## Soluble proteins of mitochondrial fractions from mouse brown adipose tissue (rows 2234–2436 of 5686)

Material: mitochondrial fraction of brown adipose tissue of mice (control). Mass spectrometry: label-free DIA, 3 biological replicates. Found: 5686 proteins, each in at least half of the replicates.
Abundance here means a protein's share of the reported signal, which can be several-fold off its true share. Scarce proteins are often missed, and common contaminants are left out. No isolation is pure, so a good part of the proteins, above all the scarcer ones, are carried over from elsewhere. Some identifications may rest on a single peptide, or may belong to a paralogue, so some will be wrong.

- Ufc1 (Ubiquitin-fold modifier-conjugating enzyme 1) [Q9CR09]  28 ppm
- Rab13 (Ras-related protein Rab-13) [Q9DD03]  28 ppm, usual location: cell membrane and cytoplasmic vesicle membrane
- Impa1 (Inositol-1-monophosphatase) [Q924B0]  28 ppm
- Cobll1 (Cordon-bleu protein-like 1) [B1AZ14]  28 ppm
- Emc10 (ER membrane protein complex subunit 10) [Q3TAS6]  28 ppm, usual location: secreted and endoplasmic reticulum
- Map2k2 (Dual specificity mitogen-activated protein kinase kinase 2) [Q63932]  28 ppm, usual location: cytoplasm and membrane
- Ehbp1l1 (EH domain-binding protein 1-like protein 1) [E9QP49]  28 ppm
- Myh7 (Myosin-7) [Q91Z83]  28 ppm, usual location: cytoplasm and myofibril
- Dnm1 (Dynamin-1) [P39053]  28 ppm, usual location: cell membrane and membrane
- Aadac (Arylacetamide deacetylase) [Q99PG0]  28 ppm, usual location: endoplasmic reticulum and microsome membrane
- Vps33a (Vacuolar protein sorting-associated protein 33A) [Q9D2N9]  28 ppm, usual location: cytoplasmic vesicle and late endosome membrane
- Golga5 (Golgin subfamily A member 5) [Q9QYE6]  28 ppm, usual location: Golgi
- Pitpnm1 (Membrane-associated phosphatidylinositol transfer protein 1) [O35954]  28 ppm, usual location: cytoplasm and Golgi
- Slmap (Sarcolemmal membrane-associated protein) [Q3URD3]  28 ppm, usual location: cell membrane and sarcolemma
- Larp4 (La-related protein 4) [Q8BWW4]  28 ppm, usual location: cytoplasm and stress granule
- Ewsr1 (RNA-binding protein EWS) [Q61545]  28 ppm, usual location: nucleus and cytoplasm
- Actr2 (Actin-related protein 2) [P61161]  28 ppm, usual location: cytoplasm and cytoskeleton
- Hsd17b7 (3-keto-steroid reductase/17-beta-hydroxysteroid dehydrogenase 7) [O88736]  28 ppm, usual location: endoplasmic reticulum
- Col15a1 (Collagen alpha-1(XV) chain) [O35206]  28 ppm, usual location: secreted and extracellular space
- Plod3 (Multifunctional procollagen lysine hydroxylase and glycosyltransferase LH3) [Q9R0E1]  28 ppm, usual location: rough endoplasmic reticulum and endoplasmic reticulum
- Trappc3 (Trafficking protein particle complex subunit 3) [O55013]  28 ppm, usual location: Golgi and endoplasmic reticulum
- Fxr2 (Fragile X mental retardation syndrome-related protein 2) [Q6P5B5]  28 ppm
- Ubr4 (E3 ubiquitin-protein ligase UBR4) [A2AN08]  28 ppm, usual location: cytoplasm and cytoskeleton
- Tomm20 (Mitochondrial import receptor subunit TOM20 homolog) [Q9DCC8]  28 ppm, usual location: mitochondrion
- Cct7 (T-complex protein 1 subunit eta) [P80313]  28 ppm, usual location: cytoplasm
- Tbc1d20 (TBC1 domain family member 20) [Q9D9I4]  28 ppm, usual location: membrane
- Slc25a36 (Solute carrier family 25 member 36) [Q922G0]  28 ppm, usual location: mitochondrion
- Serac1 (Protein SERAC1) [Q3U213]  28 ppm, usual location: mitochondrion and endoplasmic reticulum
- Ggh (Gamma-glutamyl hydrolase) [Q9Z0L8]  27 ppm, usual location: secreted and extracellular space
- Sgta (Small glutamine-rich tetratricopeptide repeat-containing protein alpha) [Q8BJU0]  27 ppm, usual location: cytoplasm and nucleus
- Mrpl33 (Large ribosomal subunit protein bL33m) [Q9CQP0]  27 ppm, usual location: mitochondrion
- Sdc4 (Syndecan-4) [O35988]  27 ppm, usual location: membrane and secreted
- Fkbp1a (Peptidyl-prolyl cis-trans isomerase FKBP1A) [P26883]  27 ppm, usual location: cytoplasm and cytosol
- Ybx2 (Y box protein 2) [B2RUF0]  27 ppm
- Eif3j2 (Eukaryotic translation initiation factor 3 subunit J-B) [Q66JS6]  27 ppm, usual location: cytoplasm
- Immp2l (Mitochondrial inner membrane protease subunit 2) [Q8BPT6]  27 ppm, usual location: mitochondrion
- Akt1s1 (Proline-rich AKT1 substrate 1) [Q9D1F4]  27 ppm, usual location: cytoplasm and cytosol
- Igtp (Immunity-related GTPase family M protein 3) [Q9DCE9]  27 ppm, usual location: endoplasmic reticulum and cytoplasmic vesicle membrane
- Rab24 (Ras-related protein Rab-24) [P35290]  27 ppm, usual location: cytoplasm and cytosol
- Polrmt (DNA-directed RNA polymerase, mitochondrial) [Q8BKF1]  27 ppm, usual location: mitochondrion
- St3gal6 (Type 2 lactosamine alpha-2,3-sialyltransferase) [Q8VIB3]  27 ppm, usual location: Golgi
- Tecpr1 (Tectonin beta-propeller repeat-containing protein 1) [Q80VP0]  27 ppm, usual location: cytoplasmic vesicle and autophagosome membrane
- Lpar6 (Lysophosphatidic acid receptor 6) [Q8BMC0]  27 ppm, usual location: cell membrane
- Cyp4f13 (Cytochrome P450 CYP4F13) [Q99N19]  27 ppm
- Cab39 (Calcium-binding protein 39) [Q06138]  27 ppm, usual location: cytoplasm
- Wdr37 (WD repeat-containing protein 37) [Q8CBE3]  27 ppm, usual location: cytoplasm and nucleus
- Rab29 (Ras-related protein Rab-7L1) [Q91YQ1]  27 ppm, usual location: cell membrane and cytoplasm
- Ubtf (Nucleolar transcription factor 1) [P25976]  27 ppm, seen in 2 of 3, usual location: nucleus and nucleolus
- Pctp (Phosphatidylcholine transfer protein) [P53808]  27 ppm, usual location: cytoplasm
- Cyrib (CYFIP-related Rac1 interactor B) [Q921M7]  27 ppm, usual location: membrane and mitochondrion
- Man2a1 (Alpha-mannosidase 2) [P27046]  27 ppm, usual location: Golgi
- Pitpnc1 (Cytoplasmic phosphatidylinositol transfer protein 1) [Q8K4R4]  27 ppm, usual location: cytoplasm and nucleus
- Stab1 (Stabilin-1) [G3X973]  27 ppm
- Chkb (Choline/ethanolamine kinase) [O55229]  27 ppm
- Dgat2 (Diacylglycerol O-acyltransferase 2) [Q9DCV3]  27 ppm, usual location: endoplasmic reticulum and lipid droplet
- Psma6 (Proteasome subunit alpha type-6) [Q9QUM9]  27 ppm, usual location: cytoplasm and nucleus
- Ptprg (Receptor-type tyrosine-protein phosphatase gamma) [Q05909]  27 ppm, usual location: membrane
- Ubxn1 (UBX domain-containing protein 1) [Q922Y1]  27 ppm, usual location: cytoplasm
- Cask (Peripheral plasma membrane protein CASK) [O70589]  27 ppm, usual location: nucleus and cytoplasm
- Pptc7 (Protein phosphatase PTC7 homolog) [Q6NVE9]  27 ppm, usual location: mitochondrion
- Rbsn (Rabenosyn-5) [Q80Y56]  27 ppm, usual location: cell membrane and early endosome membrane
- Nckipsd (NCK-interacting protein with SH3 domain) [Q9ESJ4]  27 ppm, usual location: nucleus
- Mrpl32 (Large ribosomal subunit protein bL32m) [Q9DCI9]  27 ppm, usual location: mitochondrion
- Pafah2 (Platelet-activating factor acetylhydrolase 2, cytoplasmic) [Q8VDG7]  27 ppm, usual location: cytoplasm and membrane
- Selenoi (Ethanolaminephosphotransferase 1) [Q80TA1]  27 ppm, usual location: endoplasmic reticulum
- Agrn (Agrin) [M0QWP1]  27 ppm
- Dars1 (Aspartate--tRNA ligase, cytoplasmic) [Q922B2]  27 ppm, usual location: cytoplasm
- Chmp6 (Charged multivesicular body protein 6) [P0C0A3]  27 ppm, usual location: endomembrane system and endosome membrane
- Smap1 (Stromal membrane-associated protein 1) [Q91VZ6]  27 ppm, seen in 2 of 3, usual location: cell membrane
- Arfgef1 (Brefeldin A-inhibited guanine nucleotide-exchange protein 1) [G3X9K3]  27 ppm, usual location: cytoplasm and perinuclear region
- Adk (Adenosine kinase) [P55264]  27 ppm, usual location: nucleus and cytoplasm
- Pex5 (Peroxisomal targeting signal 1 receptor) [O09012]  27 ppm, usual location: cytoplasm and cytosol
- Lamb2 (Laminin subunit beta-2) [Q61292]  26 ppm, usual location: secreted and extracellular space
- Prx (Periaxin) [E9QQ57]  26 ppm
- Tapbpl (Tapasin-related protein) [Q8VD31]  26 ppm, usual location: cell membrane and endoplasmic reticulum
- Ptgr2 (Prostaglandin reductase 2) [Q8VDQ1]  26 ppm, usual location: cytoplasm
- Bola1 (BolA-like protein 1) [Q9D8S9]  26 ppm, usual location: mitochondrion
- Ppp1r7 (Protein phosphatase 1 regulatory subunit 7) [Q3UM45]  26 ppm, usual location: nucleus
- Galns (N-acetylgalactosamine-6-sulfatase) [Q571E4]  26 ppm, usual location: lysosome
- Golph3 (Golgi phosphoprotein 3) [Q9CRA5]  26 ppm, usual location: Golgi and mitochondrion
- Atp6v1f (V-type proton ATPase subunit F) [Q9D1K2]  26 ppm, usual location: cytoplasmic vesicle and secretory vesicle
- Vps33b (Vacuolar protein sorting-associated protein 33B) [P59016]  26 ppm, usual location: late endosome membrane and lysosome
- Gsk3b (Glycogen synthase kinase-3 beta) [Q9WV60]  26 ppm, usual location: cytoplasm and nucleus
- Chmp5 (Charged multivesicular body protein 5) [Q9D7S9]  26 ppm, usual location: cytoplasm and cytosol
- Sod3 (Extracellular superoxide dismutase [Cu-Zn]) [O09164]  26 ppm, usual location: secreted and extracellular space
- Acy3 (N-acyl-aromatic-L-amino acid amidohydrolase (carboxylate-forming)) [Q91XE4]  26 ppm, usual location: apical cell membrane and cytoplasm
- Ube2l3 (Ubiquitin-conjugating enzyme E2 L3) [P68037]  26 ppm, usual location: nucleus and cytoplasm
- Tmed1 (Transmembrane emp24 domain-containing protein 1) [Q3V009]  26 ppm, usual location: cell membrane and endoplasmic reticulum
- Tmem129 (E3 ubiquitin-protein ligase TM129) [Q8K304]  26 ppm, usual location: endoplasmic reticulum
- Fam114a2 (Protein FAM114A2) [Q8VE88]  26 ppm
- Dnajb11 (DnaJ homolog subfamily B member 11) [Q99KV1]  26 ppm, usual location: endoplasmic reticulum
- Emd (Emerin) [O08579]  26 ppm, usual location: nucleus
- Lactb (Serine beta-lactamase-like protein LACTB, mitochondrial) [Q9EP89]  26 ppm, usual location: mitochondrion
- Mif (Macrophage migration inhibitory factor) [P34884]  26 ppm, usual location: secreted and cytoplasm
- Ufl1 (E3 UFM1-protein ligase 1) [Q8CCJ3]  26 ppm, usual location: endoplasmic reticulum and cytoplasm
- Dync1i2 (Cytoplasmic dynein 1 intermediate chain 2) [O88487]  26 ppm, usual location: cytoplasm and cytoskeleton
- Sorbs1 (Sorbin and SH3 domain-containing protein 1) [Q62417]  26 ppm, usual location: cell junction and adherens junction
- Arhgap30 (Rho GTPase-activating protein 30) [Q640N3]  26 ppm, seen in 2 of 3, usual location: cytoplasmic vesicle
- Ppp1cc (Serine/threonine-protein phosphatase PP1-gamma catalytic subunit) [P63087]  26 ppm, usual location: cytoplasm and nucleus
- Fuom (Fucose mutarotase) [Q8R2K1]  26 ppm
- Dnm3 (Dynamin-3) [Q8BZ98]  26 ppm, usual location: cytoplasm and cytoskeleton
- Pycr3 (Pyrroline-5-carboxylate reductase 3) [Q9DCC4]  26 ppm, usual location: cytoplasm
- Mgl2 (Macrophage galactose N-acetyl-galactosamine-specific lectin 2) [Q8JZN1]  26 ppm
- Ybx3 (Y-box-binding protein 3) [Q9JKB3]  26 ppm, usual location: cytoplasm and nucleus
- Ube2fb/Ube2f (NEDD8-conjugating enzyme UBE2F-B) [Q3UWQ3]  26 ppm
- Clec10a (C-type lectin domain family 10 member A) [P49300]  26 ppm, usual location: membrane
- Pdxdc1 (Pyridoxal-dependent decarboxylase domain-containing protein 1) [Q99K01]  26 ppm
- Sgcb (Beta-sarcoglycan) [P82349]  26 ppm, usual location: cell membrane and sarcolemma
- Rnf170 (E3 ubiquitin-protein ligase RNF170) [Q8CBG9]  26 ppm, usual location: endoplasmic reticulum
- Dusp3 (Dual specificity protein phosphatase 3) [Q9D7X3]  26 ppm, usual location: nucleus and cytoplasm
- Coq10b (Coenzyme Q-binding protein COQ10 homolog B, mitochondrial) [Q3THF9]  26 ppm, usual location: mitochondrion
- Myo9b (Unconventional myosin-IXb) [Q9QY06]  26 ppm, usual location: cytoplasm and cell cortex
- Abhd14b (Protein ABHD14B) [E9QN99]  26 ppm
- Eps15 (Epidermal growth factor receptor substrate 15) [P42567]  26 ppm, usual location: cytoplasm and cell membrane
- Pomgnt2 (Protein O-linked-mannose beta-1,4-N-acetylglucosaminyltransferase 2) [Q8BW41]  26 ppm, usual location: endoplasmic reticulum
- Prelid3b (PRELI domain containing protein 3B) [Q9CYY7]  26 ppm
- Necap2 (Adaptin ear-binding coat-associated protein 2) [Q9D1J1]  26 ppm, usual location: cytoplasmic vesicle and clathrin-coated vesicle membrane
- Rap2c (Ras-related protein Rap-2c) [Q8BU31]  26 ppm, usual location: cytoplasm and recycling endosome membrane
- Ak1 (Adenylate kinase isoenzyme 1) [Q9R0Y5]  26 ppm, usual location: cytoplasm
- Thoc2 (THO complex subunit 2) [B1AZI6]  26 ppm, usual location: nucleus and cytoplasm
- Lyplal1 (Lysophospholipase-like protein 1) [Q3UFF7]  26 ppm, usual location: cytoplasm and cytosol
- Vps16 (Vacuolar protein sorting-associated protein 16 homolog) [Q920Q4]  26 ppm, usual location: late endosome membrane and lysosome
- Esam (Endothelial cell-selective adhesion molecule) [Q925F2]  26 ppm, usual location: cell junction and adherens junction
- Ahcy (Adenosylhomocysteinase) [P50247]  26 ppm, usual location: cytoplasm and melanosome
- Pdcd4 (Programmed cell death protein 4) [Q61823]  26 ppm, usual location: nucleus and cytoplasm
- Commd3 (COMM domain-containing protein 3) [Q63829]  26 ppm, usual location: cytoplasm and nucleus
- Rab30 (Ras-related protein Rab-30) [Q923S9]  25 ppm, usual location: membrane and Golgi
- Sec16a (Protein transport protein Sec16A) [E9QAT4]  25 ppm, usual location: endoplasmic reticulum and Golgi
- Mrm3 (rRNA methyltransferase 3, mitochondrial) [Q5ND52]  25 ppm, usual location: mitochondrion
- Rab4b (Ras-related protein Rab-4B) [Q91ZR1]  25 ppm, usual location: cell membrane and early endosome membrane
- Hsdl1 (Inactive hydroxysteroid dehydrogenase-like protein 1) [Q8BTX9]  25 ppm, usual location: mitochondrion
- Mix23 (Protein MIX23) [Q8R3Q6]  25 ppm
- Strip1 (Striatin-interacting protein 1) [Q8C079]  25 ppm, usual location: cytoplasm
- Ccdc69 (Coiled-coil domain-containing protein 69) [Q3TCJ8]  25 ppm, usual location: cytoplasm and cytoskeleton
- Eloc (Elongin-C) [P83940]  25 ppm, usual location: nucleus
- Skic3 (Superkiller complex protein 3) [F8VPK0]  25 ppm, usual location: cytoplasm and nucleus
- Rnf13 (E3 ubiquitin-protein ligase RNF13) [O54965]  25 ppm, usual location: endoplasmic reticulum and late endosome membrane
- Clic5 (Chloride intracellular channel protein 5) [Q8BXK9]  25 ppm, usual location: Golgi and cytoplasm
- Mrps31 (Small ribosomal subunit protein mS31) [Q61733]  25 ppm, usual location: mitochondrion
- Cnnm3 (Metal transporter CNNM3) [Q32NY4]  25 ppm, usual location: cell membrane
- Iqgap2 (Ras GTPase-activating-like protein IQGAP2) [Q3UQ44]  25 ppm
- Oxld1 (Oxidoreductase-like domain-containing protein 1) [Q9CR10]  25 ppm
- Me2 (NAD-dependent malic enzyme, mitochondrial) [Q99KE1]  25 ppm, usual location: mitochondrion
- Sdhaf3 (Succinate dehydrogenase assembly factor 3, mitochondrial) [Q8BQU3]  25 ppm, usual location: mitochondrion
- Agps (Alkyldihydroxyacetonephosphate synthase, peroxisomal) [Q8C0I1]  25 ppm, usual location: peroxisome
- Plscr4 (Phospholipid scramblase 4) [P58196]  25 ppm, usual location: cell membrane and nucleus
- Tnks1bp1 (182 kDa tankyrase-1-binding protein) [P58871]  25 ppm, usual location: nucleus and cytoplasm
- Psmc1 (26S proteasome regulatory subunit 4) [P62192]  25 ppm, usual location: cytoplasm and nucleus
- Tnnc1 (Troponin C, slow skeletal and cardiac muscles) [P19123]  25 ppm, seen in 2 of 3
- Dipk1a (Divergent protein kinase domain 1A) [Q9D6I7]  25 ppm, usual location: endoplasmic reticulum
- Oas1a (2'-5'-oligoadenylate synthase 1A) [P11928]  25 ppm, usual location: cytoplasm and mitochondrion
- Exoc6b (Exocyst complex component 6B) [A6H5Z3]  25 ppm
- Ap2s1 (AP-2 complex subunit sigma) [P62743]  25 ppm, usual location: cell membrane and membrane
- Naprt (Nicotinate phosphoribosyltransferase) [Q8CC86]  25 ppm, usual location: cytoplasm and cytosol
- Pitpnb (Phosphatidylinositol transfer protein beta isoform) [P53811]  25 ppm, usual location: Golgi and endoplasmic reticulum
- Clint1 (Clathrin interactor 1) [Q5SUH6]  25 ppm
- Lama2 (Laminin subunit alpha-2) [Q60675]  25 ppm, usual location: secreted and extracellular space
- Psmd9 (26S proteasome non-ATPase regulatory subunit 9) [Q9CR00]  25 ppm
- Mpzl2 (Myelin protein zero-like protein 2) [O70255]  25 ppm, usual location: membrane
- Stx17 (Syntaxin-17) [Q9D0I4]  25 ppm, usual location: endoplasmic reticulum and smooth endoplasmic reticulum membrane
- Spg21 (Maspardin) [Q9CQC8]  25 ppm, usual location: cytoplasm
- Skic2 (Superkiller complex protein 2) [Q6NZR5]  25 ppm, usual location: nucleus and cytoplasm
- Tmem115 (Transmembrane protein 115) [Q9WUH1]  25 ppm, usual location: Golgi
- Mterf2 (Transcription termination factor 2, mitochondrial) [Q8BKY8]  25 ppm, usual location: mitochondrion
- Surf4 (Surfeit locus protein 4) [Q64310]  25 ppm, usual location: endoplasmic reticulum and Golgi
- Rps26 (Small ribosomal subunit protein eS26) [P62855]  25 ppm, usual location: cytoplasm and cytosol
- Map1lc3b (Microtubule-associated protein 1 light chain 3 beta) [Q9CQV6]  25 ppm, usual location: cytoplasmic vesicle and autophagosome membrane
- Lgals3 (Galectin-3) [P16110]  25 ppm, usual location: cytoplasm and nucleus
- Rbm39 (RNA-binding protein 39) [Q8VH51]  25 ppm, usual location: nucleus
- Pnkp (Bifunctional polynucleotide phosphatase/kinase) [Q9JLV6]  25 ppm, usual location: nucleus
- Mrpl51 (Large ribosomal subunit protein mL51) [Q9CPY1]  25 ppm, usual location: mitochondrion
- Kras (GTPase KRas) [P32883]  25 ppm, usual location: cell membrane and endomembrane system
- Tpcn1 (Two pore calcium channel protein 1) [Q9EQJ0]  25 ppm, usual location: lysosome and endosome membrane
- Plekho2 (Pleckstrin homology domain-containing family O member 2) [Q8K124]  25 ppm
- Lyve1 (Lymphatic vessel endothelial hyaluronic acid receptor 1) [Q8BHC0]  25 ppm, usual location: membrane
- Tmem68 (DGAT1/2-independent enzyme synthesizing storage lipids) [Q9D850]  25 ppm, usual location: endoplasmic reticulum
- Elmo2 (Engulfment and cell motility protein 2) [Q8BHL5]  24 ppm, usual location: cytoplasm and cytosol
- Atox1 (Copper transport protein ATOX1) [O08997]  24 ppm
- Prrc1 (Protein PRRC1) [Q3UPH1]  24 ppm, usual location: Golgi and cytoplasm
- Golga4 (Golgin subfamily A member 4) [Q91VW5]  24 ppm, usual location: cytoplasm and Golgi
- Elovl5 (Very long chain fatty acid elongase 5) [Q8BHI7]  24 ppm, usual location: endoplasmic reticulum and cell projection
- Mdp1 (Magnesium-dependent phosphatase 1) [Q9D967]  24 ppm
- Abhd1 (Protein ABHD1) [Q9QZC8]  24 ppm, seen in 2 of 3, usual location: membrane
- Wars2 (Tryptophan--tRNA ligase, mitochondrial) [Q9CYK1]  24 ppm, usual location: mitochondrion
- Srsf1 (Serine/arginine-rich splicing factor 1) [Q6PDM2]  24 ppm, usual location: cytoplasm and nucleus
- Pdcd5 (Programmed cell death protein 5) [P56812]  24 ppm
- Asns (Asparagine synthetase [glutamine-hydrolyzing]) [Q61024]  24 ppm
- Mycbp (c-Myc-binding protein) [Q9EQS3]  24 ppm, usual location: cytoplasm and nucleus
- Xpnpep1 (Xaa-Pro aminopeptidase 1) [Q6P1B1]  24 ppm, usual location: cytoplasm and cytosol
- Vma22 (Vacuolar ATPase assembly protein VMA22) [Q8VE99]  24 ppm, usual location: endosome and lysosome
- Syt1 (Synaptotagmin-1) [P46096]  24 ppm, usual location: cytoplasmic vesicle and secretory vesicle membrane
- Vps25 (Vacuolar protein-sorting-associated protein 25) [Q9CQ80]  24 ppm, usual location: cytoplasm and endosome membrane
- Tyw1 (S-adenosyl-L-methionine-dependent tRNA 4-demethylwyosine synthase TYW1) [Q8BJM7]  24 ppm
- Syngr1 (Synaptogyrin-1) [O55100]  24 ppm, seen in 2 of 3, usual location: cytoplasmic vesicle and secretory vesicle
- Bicd2 (Protein bicaudal D homolog 2) [Q921C5]  24 ppm, usual location: Golgi and cytoplasm
- Chst12 (Carbohydrate sulfotransferase 12) [Q99LL3]  24 ppm, usual location: Golgi
- Nedd8 (Ubiquitin-like protein NEDD8) [P29595]  24 ppm, usual location: nucleus
- Pltp (Phospholipid transfer protein) [P55065]  24 ppm, usual location: secreted and nucleus
- Hrg (Histidine-rich glycoprotein) [Q9ESB3]  24 ppm, usual location: secreted
- Cmbl (Carboxymethylenebutenolidase homolog) [Q8R1G2]  24 ppm, usual location: cytoplasm and cytosol
- Rbbp9 (Serine hydrolase RBBP9) [O88851]  24 ppm
- Ntrk3 (NT-3 growth factor receptor) [Q6VNS1]  24 ppm, usual location: membrane
- Tap1 (Antigen peptide transporter 1) [P21958]  24 ppm, usual location: endoplasmic reticulum